**LOC100272696 – GrpE protein homolog in Zea mays**

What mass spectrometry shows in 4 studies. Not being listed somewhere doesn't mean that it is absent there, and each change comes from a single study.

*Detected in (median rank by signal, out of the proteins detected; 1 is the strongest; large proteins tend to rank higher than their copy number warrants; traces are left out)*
• root [rank 630 of 960 (1 study)]
• leaf [rank 1000 of 1600 (2 studies, 940 to 1100)]

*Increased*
• PEG osmotic stress vs control in tolerant line — leaves of popcorn maize seedlings of the osmotic-tolerant inbred line 1824-2 — 2.5× (n=3)

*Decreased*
• drought (40% field capacity) vs ambient moisture (80% field capacity), both with autoclaved inoculum — roots of greenhouse-grown maize plants inoculated with Andropogon virginicus soil rhizobiota — quantified only in ambient, sterilized (n=3)